Title: INTS3 Integrator complex subunit 3, Homo sapiens (entries 1 to 226 of 679)

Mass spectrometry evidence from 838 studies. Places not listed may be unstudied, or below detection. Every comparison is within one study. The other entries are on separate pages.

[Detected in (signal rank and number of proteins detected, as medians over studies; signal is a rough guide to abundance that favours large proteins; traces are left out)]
- D283 Med cells: #350 of 9600 (1 study)
- ventricular zone: #280 of 2600 (1 study)
- head and neck squamous cell carcinoma tumor: #810 of 9200 (1 study)
- cortical plate: #470 of 2600 (1 study)
- KYSE-270 cells: #900 of 8300 (1 study)
- HBLAK cells: #490 of 2400 (1 study)
- NCI-H929 cells: #1100 of 8500 (1 study)
- NCI-H1568 cells: #1000 of 7200 (1 study)
- HCCLM3 cells: #920 of 5800 (1 study)
- SU.86.86 cells: #1100 of 7900 (1 study)
- cervical squamous cell carcinoma cells: #1000 of 6300 (1 study)
- endothelial colony forming cells: #1200 of 8300 (1 study)
- TT cells: #1200 of 8100 (1 study)
- JJN-3 cells: #1300 of 8400 (1 study)
- TEX cells: #1200 of 6800 (1 study)
- OCI-Ly1 cells: #1400 of 7900 (1 study)
- RC-K8 cells: #1400 of 7800 (1 study)
- SCaBER cells: #1200 of 5400 (1 study)
- N/TERT-1 keratinocytes: #1400 of 6900 (1 study)
- TIG-3 cells: #1400 of 6700 (1 study)
- SD-1 cells: #1300 of 5700 (1 study)
- hESC-derived organoids: #1500 of 7200 (1 study)
- COR-L24 cells: #1600 of 8500 (1 study)
- cultured breast cell line: #1400 of 6900 (1 study)
- GSC456 glioblastoma stem cells: #1500 of 7000 (1 study)
- giant cell tumor of bone cells: #1500 of 7000 (1 study)
- cultured cancer cells: #1600 of 8300 (1 study)
- SaOS-2 cells: #1500 of 7000 (1 study)
- low-grade serous ovarian cancer cells: #1100 of 3400 (1 study)
- ovarian clear cell carcinoma cells: #1400 of 6100 (1 study)
- tonsil: #1300 of 5000 (1 study)
- patient-derived tumoroids: #1500 of 6600 (1 study)
- Ewing sarcoma xenograft tumors (Homo sapiens with Mus musculus): #1400 of 5600 (1 study)
- PLB-985 cells: #1500 of 5900 (1 study)
- T24 cells: #1500 of 5700 (3 studies, 1300 to 3800)
- OV81.2 cells: #1600 of 7200 (1 study)
- peripheral blood AML blasts: #1400 of 5500 (1 study)
- LS180 cells: #2000 of 11000 (1 study)
- WaGa cells (Homo sapiens with Merkel cell polyomavirus): #1300 of 4200 (1 study)
- SEM cells: #1800 of 8100 (1 study)
- UT-7 cells: #1500 of 5900 (1 study)
- SKM-1 cells: #1600 of 6000 (1 study)
- PL-21 cells: #1600 of 5700 (1 study)
- BxPC-3 cells: #1200 of 3400 (2 studies)
- trophectoderm-like cells: #1900 of 8600 (1 study)
- peripheral blood leukemia cells: #1600 of 5600 (3 studies, 1400 to 1600)
- osteosarcoma cells: #1800 of 7100 (1 study)
- 22Rv1 cells: #1600 of 5600 (6 studies, 1000 to 2000)
- epithelial cells: #1100 of 2900 (1 study)
- Merkel cell carcinoma xenograft tumor (Homo sapiens with Mus musculus): #2200 of 11000 (1 study)
- BT-20 cells: #1900 of 8100 (1 study)
- OCI-AML5 cells: #1700 of 5900 (1 study)
- iPSC-derived cardiac cells: #1800 of 6800 (1 study)
- SK-MEL-2 cells: #2000 of 8000 (1 study)
- lentoid bodies: #2000 of 8700 (1 study)
- organotypic epidermis: #1800 of 6700 (1 study)
- MCF7 and T47D cells: #1900 of 7400 (1 study)
- JeKo-1 cells: #1600 of 5500 (1 study)
- fibroblasts (Homo sapiens with Murine respirovirus): #1900 of 7300 (1 study)
- MM6 cells: #1700 of 5900 (1 study)
- iPS cells: #1400 of 3800 (4 studies, 1300 to 3600)
- NT2-D1 cells: #1500 of 4800 (1 study)
- MAST109 cells: #2100 of 8700 (1 study)
- CD34+ hematopoietic stem/progenitor cells: #1900 of 7000 (1 study)
- SIG-M5 cells: #1700 of 5800 (1 study)
- OVCAR-3 cells: #2100 of 8700 (2 studies, 1400 to 2800)
- MEL202 R625G-DEG cells: #2000 of 7900 (1 study)
- 1321N1 cells: #2400 of 11000 (1 study)
- SK-N-BE(2) cells (Homo sapiens with Human alphaherpesvirus 3): #1700 of 5600 (1 study)
- EOL-1 cells: #1700 of 5900 (1 study)
- HPB-ALL cells: #1300 of 3200 (1 study)
- ME-1 cells: #1700 of 5800 (1 study)
- MCF7-TR cells: #1300 of 3100 (1 study)
- RS4;11 cells: #1800 of 5800 (1 study)
- glioma stem cells: #1900 of 7000 (3 studies, 320 to 2400)
- embryonic stem cells: #2000 of 7200 (5 studies, 1200 to 4100)
- NCI-H1975 cells: #1700 of 5500 (2 studies, 1400 to 2100)
- A375 cells: #1800 of 6000 (13 studies, middle half 1200 to 2300)
- THP-1 macrophages (Homo sapiens with Vaccinia virus): #2000 of 7200 (1 study)
- A549 cells (Homo sapiens with Human adenovirus C serotype 5): #1700 of 5600 (1 study)
- RH36 cells: #1500 of 4300 (1 study)
- Mast97 cells: #2200 of 8700 (1 study)
- AML cells: #1800 of 5800 (4 studies, 840 to 2500)
- fibroblasts: #2000 of 7300 (3 studies, 2000 to 2500)
- SH-SY5Y cells: #2100 of 7500 (13 studies, middle half 1600 to 2500)
- ML-2 cells: #1800 of 5800 (1 study)
- glioblastoma cells: #1900 of 6400 (5 studies, 1700 to 4900)
- KCNR cells: #2200 of 8700 (1 study)
- AsPC-1 cells: #1700 of 5300 (2 studies, 1600 to 1900)
- CCRF-CEM cells: #1500 of 3600 (1 study)
- BT-474 cells: #1800 of 5800 (4 studies, 1600 to 3300)
- Panc 10.05 cells: #1800 of 5500 (1 study)
- BLM cells: #2100 of 7700 (1 study)
- THP-1 cells: #1900 of 5900 (13 studies, middle half 1500 to 2600)
- liver sinusoidal endothelial cells: #2000 of 6800 (1 study)
- LNCaP cells: #1900 of 6100 (6 studies, 1200 to 2100)
- PSN1 cells: #2300 of 8900 (1 study)
- OCI-AML2 cells: #1800 of 5200 (2 studies, 1700 to 1800)
- MCF-7 cells: #1900 of 5900 (23 studies, middle half 1600 to 2300)
- HaCaT cells: #2200 of 8400 (3 studies, 2100 to 3200)
- induced pluripotent stem cells: #2100 of 7300 (15 studies, middle half 1900 to 2900)
- Ishikawa cells: #1800 of 5400 (2 studies, 1400 to 2200)
- NCI-H660 cells: #2400 of 9500 (1 study)
- LM3 cells: #1800 of 5300 (1 study)
- NALM-6 cells: #2200 of 8100 (1 study)
- A549 cells (Homo sapiens with Simian adenovirus Y25 with Severe acute respiratory syndrome coronavirus 2): #2000 of 6400 (1 study)
- iPSC-derived cardiomyocytes: #1900 of 6100 (6 studies, 420 to 2900)
- GP2d cells: #2000 of 6200 (1 study)
- Huh7 cells (Homo sapiens with SARS coronavirus): #2000 of 6500 (1 study)
- HSB-2 cells: #1400 of 3300 (1 study)
- HLE-B3 cells: #1700 of 4600 (1 study)
- KM12 cells: #1900 of 5500 (2 studies, 1200 to 2600)
- Ewing sarcoma cells: #2200 of 7300 (1 study)
- OCI-AML3 cells: #1700 of 4300 (3 studies, 1600 to 1700)
- LM2 cells: #2200 of 7400 (1 study)
- NB1 cells: #2300 of 8300 (2 studies, 1700 to 2900)
- NCI-H838 cells: #1400 of 3100 (1 study)
- HAP1 cells: #2100 of 7000 (12 studies, middle half 1500 to 2600)
- A673 cells: #2000 of 5900 (2 studies, 1400 to 2500)
- KG-1a cells: #2000 of 6000 (1 study)
- Mono-Mac-6 cells: #2000 of 6000 (1 study)
- low-density neutrophils: #1500 of 3200 (1 study)
- P12-ICHIKAWA cells: #1500 of 3300 (1 study)
- iPSC-derived neural cells: #2300 of 8300 (1 study)
- MKL-1 cells (Homo sapiens with Merkel cell polyomavirus): #1600 of 3900 (1 study)
- A-498 cells: #2200 of 7400 (1 study)
- CD4+ CAR-T cells: #1800 of 5100 (1 study)
- Hep3B2.1-7 cells: #2100 of 6600 (1 study)
- U1 cells (Homo sapiens with Human immunodeficiency virus 1): #2100 of 6400 (1 study)
- fibroblasts (Homo sapiens with Human betaherpesvirus 5): #2200 of 6900 (1 study)
- KARPAS-45 cells: #1500 of 3400 (1 study)
- H9 embryonic stem cells: #1800 of 4600 (1 study)
- stem cell-derived cerebral organoids: #2000 of 5600 (1 study)
- A431 cells: #2400 of 8000 (2 studies, 2100 to 2600)
- cancer cell lines: #2200 of 6900 (2 studies, 2100 to 2300)
- SK-MEL-147 cells: #2400 of 8000 (1 study)
- SK-MEL-28 cells: #2700 of 11000 (1 study)
- lymphoma cell lines: #2500 of 9100 (1 study)
- LUHMES cells: #1800 of 4700 (2 studies, 1400 to 2300)
- MCF10A cells: #2300 of 7200 (5 studies, 1700 to 3200)
- 451Lu cells: #1700 of 4000 (1 study)
- OE33 cells: #2000 of 5500 (1 study)
- SET-2 cells: #2000 of 5900 (1 study)
- A2780 cells: #2300 of 7300 (3 studies, 1600 to 2400)
- SUM159PT cells: #2000 of 5600 (5 studies, 1700 to 3000)
- Huh7 cells (Homo sapiens with Severe acute respiratory syndrome coronavirus 2): #2300 of 7600 (1 study)
- U937 cells: #2000 of 5400 (6 studies, 1800 to 2500)
- iPSC-derived neuronal cells: #2400 of 7600 (1 study)
- tumor pericytes: #2000 of 5600 (1 study)
- NB4 cells: #2100 of 6000 (1 study)
- VCaP cells: #2100 of 6300 (2 studies, 1400 to 2900)
- LN-229 cells: #1400 of 2900 (1 study)
- KG-1 cells: #2100 of 6000 (1 study)
- naive T cells: #2000 of 5400 (1 study)
- CD4+ T cells: #2400 of 7700 (2 studies, 1400 to 3400)
- bone marrow mesenchymal stem cells: #2300 of 7100 (1 study)
- A549 cells (Homo sapiens with Influenza B virus): #2000 of 5300 (1 study)
- HEK293T cells: #2100 of 5700 (36 studies, middle half 1700 to 2800)
- Flp-In T-REx 293 cells: #2500 of 8300 (1 study)
- OV231 cells: #2300 of 7200 (1 study)
- CD34+ bone marrow cells: #1800 of 4100 (1 study)
- bladder cancer cell lines: #1900 of 4900 (1 study)
- ALL-SIL cells: #1600 of 3300 (1 study)
- MDA-MB-231-LM2 cells: #2000 of 5600 (1 study)
- thymus: #1500 of 3100 (1 study)
- C-28/I2 cells: #1700 of 3800 (1 study)
- SK-BR-3 cells: #2100 of 5600 (3 studies, 1600 to 3700)
- gastric cancer cell lines: #2400 of 7500 (1 study)
- HEK293T cells (Homo sapiens with Severe acute respiratory syndrome coronavirus 2): #2000 of 5200 (1 study)
- ovarian tumor: #2400 of 7300 (3 studies, 2200 to 3600)
- PEO1 cells: #2200 of 6300 (1 study)
- DAOY cells: #2100 of 5900 (2 studies, 2100 to 2200)
- pericytes: #2200 of 6500 (1 study)
- HBEC3-KT cells: #1900 of 4600 (1 study)
- ACH-3P cells: #1400 of 2600 (1 study)
- 293T cells (Homo sapiens with Severe acute respiratory syndrome coronavirus 2): #2400 of 7600 (1 study)
- HaCaT cells (Homo sapiens with Human alphaherpesvirus 1): #2100 of 5800 (1 study)
- BT-549 cells: #2400 of 7000 (3 studies, 2100 to 2800)
- HT-1080 cells: #2000 of 5000 (5 studies, 750 to 3200)
- SNU-423 cells: #2300 of 6600 (1 study)
- SF188 cells: #1500 of 2800 (1 study)
- HPAC cells: #1900 of 4300 (2 studies, 1600 to 2100)
- PANC-1 cells: #2400 of 7200 (4 studies, 1900 to 4000)
- medulloblastoma: #2500 of 7700 (2 studies, 2300 to 2600)
- HFFF-TERT fibroblasts (Homo sapiens with human cytomegalovirus): #2200 of 5800 (1 study)
- embryoid bodies: #2400 of 7200 (1 study)
- temporal cortex: #2100 of 5300 (1 study)
- SK-N-BE(2) cells: #2300 of 6600 (2 studies, 1700 to 2900)
- BT12 cells: #1400 of 2400 (1 study)
- SK-OV-3 cells: #1500 of 2900 (1 study)
- MDA-MB-468 cells: #2100 of 5600 (5 studies, 2000 to 3400)
- RD cells: #2500 of 7700 (2 studies, 1800 to 3200)
- osteoblasts: #2400 of 7100 (1 study)
- PEER cells: #1700 of 3400 (1 study)
- Huh7 xenograft tumor (Homo sapiens with Mus musculus): #1900 of 4400 (1 study)
- MOLT-16 cells: #1700 of 3400 (1 study)
- breast: #2200 of 5900 (1 study)
- RPMI-8226 cells: #2300 of 6200 (2 studies)
- CD8+ T cell clones: #1500 of 2800 (1 study)
- HUVEC-CS cells: #2200 of 5900 (1 study)
- LPS141 cells: #2600 of 8200 (1 study)
- AML blasts: #2200 of 5800 (2 studies, 1500 to 2900)
- Jurkat cells: #2300 of 6500 (14 studies, middle half 1800 to 2700)
- soleus muscle: #2200 of 5800 (1 study)
- UM-UC-3 cells: #1900 of 4100 (2 studies)
- NCI-H2030 cells: #2300 of 6500 (2 studies, 2200 to 2500)
- medulloblastoma tumor: #2700 of 8300 (1 study)
- DU145 cells: #2300 of 6200 (2 studies, 1900 to 2700)
- LOUCY cells: #1800 of 3600 (1 study)
- memory T cells: #2200 of 5500 (1 study)
- Hs 766T cells: #1500 of 2700 (1 study)
- ARPE-19 cells: #2700 of 8300 (1 study)
- 293T cells: #2200 of 5400 (2 studies, 1900 to 2400)
- U2OS cells: #2400 of 6600 (13 studies, middle half 1500 to 3600)
- ERα-CALUX cells: #2000 of 4700 (1 study)
- chronic lymphocytic leukemia cells: #1600 of 3000 (1 study)
- acute myeloid leukemia cells: #1900 of 4300 (1 study)
- adrenal gland: #2400 of 6900 (2 studies, 1100 to 3800)
- IMR-32 cells: #1700 of 3200 (1 study)
- K562 cells: #2400 of 6500 (20 studies, middle half 1800 to 3000)
- A375R cells: #2200 of 5600 (1 study)
- SUP-T1 cells: #1600 of 3100 (1 study)
- SNU-C5 cells (Homo sapiens with Escherichia coli): #2800 of 9100 (1 study)
- LS1034 cells: #2600 of 7900 (1 study)
- HEL92.1.7 cells: #2300 of 5800 (1 study)
- neural progenitor cells: #2500 of 7300 (3 studies, 2200 to 3100)